**Protein content of human LN-229 glioblastoma cells carrying a non-targeting control shRNA (1 to 239 of 2868)**

LN-229 is an established human glioblastoma cell line. These cells were stably transduced with a lentiviral non-targeting shRNA and selected with puromycin. They served as the control line in a study of the long non-coding RNA HOTAIRM1, which is transcribed from the HOXA gene cluster and is linked to poor survival in glioblastoma.

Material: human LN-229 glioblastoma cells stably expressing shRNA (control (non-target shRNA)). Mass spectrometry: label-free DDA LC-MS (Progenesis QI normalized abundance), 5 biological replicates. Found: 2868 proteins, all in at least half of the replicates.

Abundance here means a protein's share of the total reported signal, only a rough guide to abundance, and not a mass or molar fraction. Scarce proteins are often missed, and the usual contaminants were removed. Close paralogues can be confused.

VIM (Vimentin): 47000 ppm; GAPDH (Glyceraldehyde-3-phosphate dehydrogenase): 32000 ppm; ACTB/POTEJ/ACTBL2 (Actin, cytoplasmic 1): 27000 ppm; PKM (Pyruvate kinase PKM): 23000 ppm; ANXA2 (Annexin A2): 18000 ppm; H4C1 (Histone H4): 18000 ppm; EEF1A1 (Elongation factor 1-alpha 1): 16000 ppm; HSPA8 (Heat shock cognate 71 kDa protein): 15000 ppm; EEF2 (Elongation factor 2): 13000 ppm; ENO1 (Alpha-enolase): 12000 ppm; HSP90AB1 (Heat shock protein HSP 90-beta): 11000 ppm; PPIA (Peptidyl-prolyl cis-trans isomerase A): 10000 ppm; LMNA (Prelamin-A/C): 10000 ppm; HSPA5 (Endoplasmic reticulum chaperone BiP): 9600 ppm; HSP90AA1 (Heat shock protein HSP 90-alpha): 8800 ppm; HSP90B1 (Endoplasmin): 8700 ppm; HSPD1 (60 kDa heat shock protein, mitochondrial): 8100 ppm; FLNA (Filamin-A): 8100 ppm; PYGB (Glycogen phosphorylase, brain form): 8000 ppm; TKT (Transketolase): 7500 ppm; PFN1 (Profilin-1): 6800 ppm; LDHA (L-lactate dehydrogenase A chain): 6800 ppm.
HNRNPA2B1 (Heterogeneous nuclear ribonucleoproteins A2/B1): 6700 ppm; CLTC (Clathrin heavy chain 1): 6400 ppm; PLEC (Plectin): 6300 ppm; HNRNPA1 (Heterogeneous nuclear ribonucleoprotein A1): 6000 ppm; FASN (Fatty acid synthase): 5900 ppm; P4HB (Protein disulfide-isomerase): 5400 ppm; NCL (Nucleolin): 5200 ppm; ALDOA (Fructose-bisphosphate aldolase A): 5100 ppm; MYH9 (Myosin-9): 5100 ppm; HNRNPK (Heterogeneous nuclear ribonucleoprotein K): 5000 ppm; TPI1 (Triosephosphate isomerase): 4900 ppm; EEF1G (Elongation factor 1-gamma): 4300 ppm; PPIB (Peptidyl-prolyl cis-trans isomerase B): 4300 ppm; NES (Nestin): 4300 ppm; RACK1 (Small ribosomal subunit protein RACK1): 4200 ppm; ALDH1A3 (Retinaldehyde dehydrogenase 3): 4100 ppm; ACTN4 (Alpha-actinin-4): 4100 ppm; CFL1 (Cofilin-1): 4100 ppm; LDHB (L-lactate dehydrogenase B chain): 4000 ppm; RPS3 (Small ribosomal subunit protein uS3): 3800 ppm; VCP (Transitional endoplasmic reticulum ATPase): 3500 ppm; YWHAZ (14-3-3 protein zeta/delta): 3500 ppm.
PRDX1 (Peroxiredoxin-1): 3500 ppm; UBA1 (Ubiquitin-like modifier-activating enzyme 1): 3400 ppm; RPS27A (Ubiquitin-ribosomal protein eS31 fusion protein): 3400 ppm; PDIA3 (Protein disulfide-isomerase A3): 3400 ppm; ACTN1 (Alpha-actinin-1): 3400 ppm; TUBB (Tubulin beta chain): 3400 ppm; AHNAK (Neuroblast differentiation-associated protein AHNAK): 3100 ppm; XRCC5 (X-ray repair cross-complementing protein 5): 3100 ppm; PGK1 (Phosphoglycerate kinase 1): 3100 ppm; CALR (Calreticulin): 3100 ppm; HNRNPU (Heterogeneous nuclear ribonucleoprotein U): 3100 ppm; VDAC1 (Non-selective voltage-gated ion channel VDAC1): 3000 ppm; DHX9 (ATP-dependent RNA helicase A): 3000 ppm; NPM1 (Nucleophosmin): 2900 ppm; RAN (GTP-binding nuclear protein Ran): 2900 ppm; CCT2 (T-complex protein 1 subunit beta): 2900 ppm; CCT3 (T-complex protein 1 subunit gamma): 2800 ppm; EIF4A1 (Eukaryotic initiation factor 4A-I): 2800 ppm; CCT8 (T-complex protein 1 subunit theta): 2800 ppm; ANXA1 (Annexin A1): 2700 ppm; HSPA9 (Stress-70 protein, mitochondrial): 2700 ppm; GANAB (Neutral alpha-glucosidase AB): 2600 ppm.
HSPA1A (Heat shock 70 kDa protein 1A/1B): 2600 ppm; ATP5F1B (ATP synthase F(1) complex subunit beta, mitochondrial): 2600 ppm; XRCC6 (X-ray repair cross-complementing protein 6): 2600 ppm; SLC3A2 (Amino acid transporter heavy chain SLC3A2): 2500 ppm; H2BC12 (Histone H2B type 1-K): 2500 ppm; MDH2 (Malate dehydrogenase, mitochondrial): 2500 ppm; PDIA4 (Protein disulfide-isomerase A4): 2500 ppm; SERPINH1 (Serpin H1): 2500 ppm; RPLP0 (Large ribosomal subunit protein uL10): 2400 ppm; RPSA (Small ribosomal subunit protein uS2): 2400 ppm; ATP5F1A (ATP synthase F(1) complex subunit alpha, mitochondrial): 2300 ppm; CCT7 (T-complex protein 1 subunit eta): 2300 ppm; PRKDC (DNA-dependent protein kinase catalytic subunit): 2300 ppm; KPNB1 (Importin subunit beta-1): 2300 ppm; CCT4 (T-complex protein 1 subunit delta): 2300 ppm; CSE1L (Exportin-2): 2300 ppm; GSTP1 (Glutathione S-transferase P): 2300 ppm; PRDX6 (Peroxiredoxin-6): 2100 ppm; ANXA5 (Annexin A5): 2100 ppm; RPL12 (Large ribosomal subunit protein uL11): 2100 ppm; PHB2 (Prohibitin-2): 2100 ppm; PHB1 (Prohibitin 1): 2000 ppm.
DYNC1H1 (Cytoplasmic dynein 1 heavy chain 1): 2000 ppm; HNRNPC (Heterogeneous nuclear ribonucleoproteins C1/C2): 2000 ppm; CCT5 (T-complex protein 1 subunit epsilon): 2000 ppm; CANX (Calnexin): 1900 ppm; HSPA4 (Heat shock 70 kDa protein 4): 1900 ppm; TCP1 (T-complex protein 1 subunit alpha): 1900 ppm; RPL4 (Large ribosomal subunit protein uL4): 1900 ppm; PDIA6 (Protein disulfide-isomerase A6): 1900 ppm; SND1 (Staphylococcal nuclease domain-containing protein 1): 1900 ppm; HNRNPM (Heterogeneous nuclear ribonucleoprotein M): 1900 ppm; HNRNPA3 (Heterogeneous nuclear ribonucleoprotein A3): 1900 ppm; TRIM28 (Transcription intermediary factor 1-beta): 1800 ppm; RPS2 (Small ribosomal subunit protein uS5): 1800 ppm; PA2G4 (Proliferation-associated protein 2G4): 1700 ppm; RPS8 (Small ribosomal subunit protein eS8): 1600 ppm; HSPB1 (Heat shock protein beta-1): 1600 ppm; SFPQ (Splicing factor, proline- and glutamine-rich): 1600 ppm; EEF1D (Elongation factor 1-delta): 1600 ppm; EIF5A (Eukaryotic translation initiation factor 5A-1): 1600 ppm; MATR3 (Matrin-3): 1600 ppm; CCT6A (T-complex protein 1 subunit zeta): 1600 ppm; ATIC (Bifunctional purine biosynthesis protein ATIC): 1500 ppm.
PRPF8 (Pre-mRNA-processing-splicing factor 8): 1500 ppm; STIP1 (Stress-induced-phosphoprotein 1): 1500 ppm; AHCY (Adenosylhomocysteinase): 1500 ppm; DPYSL2 (Dihydropyrimidinase-related protein 2): 1500 ppm; DDX5 (Probable ATP-dependent RNA helicase DDX5): 1500 ppm; CKAP4/BAZ1B (Cytoskeleton-associated protein 4): 1500 ppm; PABPC1 (Polyadenylate-binding protein 1): 1400 ppm; DDB1 (DNA damage-binding protein 1): 1400 ppm; PGAM1 (Phosphoglycerate mutase 1): 1400 ppm; SNRNP200 (U5 small nuclear ribonucleoprotein 200 kDa helicase): 1400 ppm; LGALS1 (Galectin-1): 1400 ppm; ILF2 (Interleukin enhancer-binding factor 2): 1400 ppm; HNRNPL (Heterogeneous nuclear ribonucleoprotein L): 1400 ppm; FLNB (Filamin-B): 1400 ppm; TUBA1B (Tubulin alpha-1B chain): 1400 ppm; PCNA (Proliferating cell nuclear antigen): 1400 ppm; NARS1 (Asparagine--tRNA ligase, cytoplasmic): 1300 ppm; SYNCRIP (Heterogeneous nuclear ribonucleoprotein Q): 1300 ppm; RPS3A (Small ribosomal subunit protein eS1): 1300 ppm; RPL5 (Large ribosomal subunit protein uL18): 1300 ppm; RPS12 (Small ribosomal subunit protein eS12): 1300 ppm; IMPDH2 (Inosine-5'-monophosphate dehydrogenase 2): 1300 ppm.
MCM7 (DNA replication licensing factor MCM7): 1300 ppm; ATP1A1 (Sodium/potassium-transporting ATPase subunit alpha-1): 1300 ppm; NME2 (Nucleoside diphosphate kinase B): 1300 ppm; H2BC11 (Histone H2B type 1-J): 1300 ppm; DDX3X (ATP-dependent RNA helicase DDX3X): 1300 ppm; FSCN1 (Fascin): 1300 ppm; CACYBP (Calcyclin-binding protein): 1200 ppm; TUFM (Elongation factor Tu, mitochondrial): 1200 ppm; LMNB1 (Lamin-B1): 1200 ppm; HYOU1 (Hypoxia up-regulated protein 1): 1200 ppm; RPS4X (Small ribosomal subunit protein eS4, X isoform): 1200 ppm; HNRNPH1 (Heterogeneous nuclear ribonucleoprotein H): 1200 ppm; PHGDH (D-3-phosphoglycerate dehydrogenase): 1200 ppm; NONO (Non-POU domain-containing octamer-binding protein): 1200 ppm; EEF1B2 (Elongation factor 1-beta): 1100 ppm; PGD (6-phosphogluconate dehydrogenase, decarboxylating): 1100 ppm; EPRS1 (Bifunctional glutamate/proline--tRNA ligase): 1100 ppm; MYOF (Myoferlin): 1100 ppm; GPI (Glucose-6-phosphate isomerase): 1100 ppm; PAICS (Bifunctional phosphoribosylaminoimidazole carboxylase/phosphoribosylaminoimidazole succinocarboxamide synthetase): 1100 ppm; HSPH1 (Heat shock protein 105 kDa): 1100 ppm; G6PD (Glucose-6-phosphate 1-dehydrogenase): 1100 ppm.
VDAC2 (Non-selective voltage-gated ion channel VDAC2): 1100 ppm; RPL3 (Large ribosomal subunit protein uL3): 1100 ppm; KHSRP (Far upstream element-binding protein 2): 1100 ppm; SF3B3 (Splicing factor 3B subunit 3): 1100 ppm; TLN1 (Talin-1): 1100 ppm; YWHAE (14-3-3 protein epsilon): 1100 ppm; RPN1 (Dolichyl-diphosphooligosaccharide--protein glycosyltransferase subunit 1): 1100 ppm; RPL13 (Large ribosomal subunit protein eL13): 1100 ppm; RPS16 (Small ribosomal subunit protein uS9): 1100 ppm; TFRC (Transferrin receptor protein 1): 1100 ppm; MCM6 (DNA replication licensing factor MCM6): 1000 ppm; MCM4 (DNA replication licensing factor MCM4): 1000 ppm; MCM3 (DNA replication licensing factor MCM3): 1000 ppm; HNRNPD (Heterogeneous nuclear ribonucleoprotein D0): 1000 ppm; PSMA7 (Proteasome subunit alpha type-7): 1000 ppm; WDR1 (WD repeat-containing protein 1): 1000 ppm; RPL7A (Large ribosomal subunit protein eL8): 1000 ppm; IQGAP1 (Ras GTPase-activating-like protein IQGAP1): 1000 ppm; EIF3A (Eukaryotic translation initiation factor 3 subunit A): 1000 ppm; DHX15 (ATP-dependent RNA helicase DHX15): 1000 ppm; XPO1 (Exportin-1): 970 ppm; TALDO1 (Transaldolase): 970 ppm.
HSPE1 (10 kDa heat shock protein, mitochondrial): 970 ppm; SPTAN1 (Spectrin alpha chain, non-erythrocytic 1): 970 ppm; CAND1 (Cullin-associated NEDD8-dissociated protein 1): 960 ppm; COPA (Coatomer subunit alpha): 960 ppm; MCM2 (DNA replication licensing factor MCM2): 960 ppm; PRKCSH (Glucosidase 2 subunit beta): 960 ppm; ILF3 (Interleukin enhancer-binding factor 3): 950 ppm; SPTBN1 (Spectrin beta chain, non-erythrocytic 1): 940 ppm; RPS14 (Small ribosomal subunit protein uS11): 940 ppm; ARHGDIA (Rho GDP-dissociation inhibitor 1): 940 ppm; RPS15A (Small ribosomal subunit protein uS8): 930 ppm; EIF2S1 (Eukaryotic translation initiation factor 2 subunit 1): 910 ppm; YWHAB (14-3-3 protein beta/alpha): 900 ppm; PTBP1 (Polypyrimidine tract-binding protein 1): 900 ppm; TPT1 (Translationally-controlled tumor protein): 900 ppm; RPL27A (Large ribosomal subunit protein uL15): 900 ppm; COTL1 (Coactosin-like protein): 900 ppm; PTPN23 (Tyrosine-protein phosphatase non-receptor type 23): 900 ppm; NAMPT (Nicotinamide phosphoribosyltransferase): 900 ppm; PEBP1 (Phosphatidylethanolamine-binding protein 1): 890 ppm; SRSF1 (Serine/arginine-rich splicing factor 1): 890 ppm; C1QBP (Complement component 1 Q subcomponent-binding protein, mitochondrial): 890 ppm.
LRPPRC (Leucine-rich PPR motif-containing protein, mitochondrial): 880 ppm; IPO5 (Importin-5): 880 ppm; PRDX5 (Peroxiredoxin-5, mitochondrial): 870 ppm; MIF (Macrophage migration inhibitory factor): 860 ppm; RPL27 (Large ribosomal subunit protein eL27): 860 ppm; G3BP1 (Ras GTPase-activating protein-binding protein 1): 850 ppm; NME1 (Nucleoside diphosphate kinase A): 850 ppm; EIF6 (Eukaryotic translation initiation factor 6): 850 ppm; DDX1 (ATP-dependent RNA helicase DDX1): 850 ppm; MSN (Moesin): 840 ppm; HNRNPR (Heterogeneous nuclear ribonucleoprotein R): 840 ppm; TBK1 (Serine/threonine-protein kinase TBK1): 840 ppm; FKBP4 (Peptidyl-prolyl cis-trans isomerase FKBP4): 830 ppm; EIF3B (Eukaryotic translation initiation factor 3 subunit B): 820 ppm; EFTUD2 (116 kDa U5 small nuclear ribonucleoprotein component): 820 ppm; SHMT2 (Serine hydroxymethyltransferase, mitochondrial): 820 ppm; PRPF19 (Pre-mRNA-processing factor 19): 820 ppm; RPL22 (Large ribosomal subunit protein eL22): 810 ppm; HNRNPA0 (Heterogeneous nuclear ribonucleoprotein A0): 810 ppm; ERP29 (Endoplasmic reticulum resident protein 29): 810 ppm; CLIC1 (Chloride intracellular channel protein 1): 810 ppm; KARS1 (Lysine--tRNA ligase): 810 ppm.
RPS13 (Small ribosomal subunit protein uS15): 810 ppm; GDI2 (Rab GDP dissociation inhibitor beta): 800 ppm; PFKP (ATP-dependent 6-phosphofructokinase, platelet type): 800 ppm; DARS1 (Aspartate--tRNA ligase, cytoplasmic): 790 ppm; PSMD2 (26S proteasome non-ATPase regulatory subunit 2): 790 ppm; RAB7A (Ras-related protein Rab-7a): 790 ppm; HLA-DRA (HLA class II histocompatibility antigen, DR alpha chain): 780 ppm; NQO1 (NAD(P)H dehydrogenase [quinone] 1): 780 ppm; YWHAQ (14-3-3 protein theta): 780 ppm; MTHFD1 (C-1-tetrahydrofolate synthase, cytoplasmic): 780 ppm; PSMC2 (26S proteasome regulatory subunit 7): 780 ppm; RPS11 (Small ribosomal subunit protein uS17): 780 ppm; APMAP (Adipocyte plasma membrane-associated protein): 770 ppm; CAP1 (Adenylyl cyclase-associated protein 1): 760 ppm; ATP2A2 (Sarcoplasmic/endoplasmic reticulum calcium ATPase 2): 760 ppm; UGP2 (UTP--glucose-1-phosphate uridylyltransferase): 760 ppm; RNF20 (E3 ubiquitin-protein ligase BRE1A): 760 ppm; TAGLN2 (Transgelin-2): 750 ppm; RPL7 (Large ribosomal subunit protein uL30): 750 ppm.

Vimentin, the intermediate filament typical of mesenchymal and glial tumour cells, leads the list, ahead of glycolytic enzymes, actin and chaperones. Nestin and retinaldehyde dehydrogenase ALDH1A3 are also among the most abundant proteins, in line with the neural progenitor-like, mesenchymal character of many glioblastoma lines.